Methanococcus maripaludis Putative nickel-responsive regulator (MMP0020) [Q6M197]

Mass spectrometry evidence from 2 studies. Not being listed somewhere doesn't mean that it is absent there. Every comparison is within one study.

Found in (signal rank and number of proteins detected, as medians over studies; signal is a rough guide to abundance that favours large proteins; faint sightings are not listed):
• cultured cells — no. 410 of 1200 (2 studies, 380 to 430)
• cultured cells (Methanococcus maripaludis with Desulfovibrio vulgaris) — no. 1300 of 3000 (1 study)

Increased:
• syntrophic coculture of Methanococcus maripaludis and Desulfovibrio vulgaris; HR2 coculture sample 300 vs ancestral coculture: 1.6× (n=5)
• syntrophic coculture of Methanococcus maripaludis and Desulfovibrio vulgaris; HR2 coculture sample 1000 vs ancestral coculture: 2.1× (n=5)